Title: ypdA, Sensor histidine kinase YpdA, Escherichia coli

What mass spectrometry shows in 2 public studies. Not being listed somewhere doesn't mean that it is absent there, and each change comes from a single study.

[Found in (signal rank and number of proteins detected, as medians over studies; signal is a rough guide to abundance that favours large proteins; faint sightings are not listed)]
cultured cells — rank 1500 of 2200 (1 study)

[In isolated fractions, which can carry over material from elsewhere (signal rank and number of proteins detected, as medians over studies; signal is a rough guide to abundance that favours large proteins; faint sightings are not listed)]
cultured cells, membrane vesicles, gradient fraction 4 — rank 470 of 2000 (1 study)
cultured cells, membrane vesicles, gradient fraction 5 — rank 550 of 2000 (1 study)

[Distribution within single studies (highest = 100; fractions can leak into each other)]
fractions of cultured cells: membrane vesicles, gradient fraction 4 100, membrane vesicles, gradient fraction 3 80, membrane vesicles, gradient fraction 5 77, membrane vesicles, gradient fraction 6 60, down to membrane vesicles 32